Title: Daphnia magna Cullin-associated NEDD8-dissociated protein 1 (APZ42_026488) [A0A0P5KH54]

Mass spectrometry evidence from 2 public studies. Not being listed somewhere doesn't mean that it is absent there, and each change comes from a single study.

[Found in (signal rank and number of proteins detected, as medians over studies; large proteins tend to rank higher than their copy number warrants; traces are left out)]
  whole body; #1100 of 4400 (1 study)
  whole organism; #840 of 2300 (1 study)
  gut; #1800 of 5000 (1 study)